# zgc:101540 – long-chain-fatty-acid--CoA ligase, Danio rerio [Q5PRD9]

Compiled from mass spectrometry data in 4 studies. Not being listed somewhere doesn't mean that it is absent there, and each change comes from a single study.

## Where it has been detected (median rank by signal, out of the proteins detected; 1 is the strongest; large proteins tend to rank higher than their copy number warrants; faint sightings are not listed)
PAC2 cells | #2400 of 6400 (1 study)
embryo | #3500 of 7700 (1 study)
sperm | #2800 of 4700 (1 study)
ventricle | #3200 of 5000 (1 study)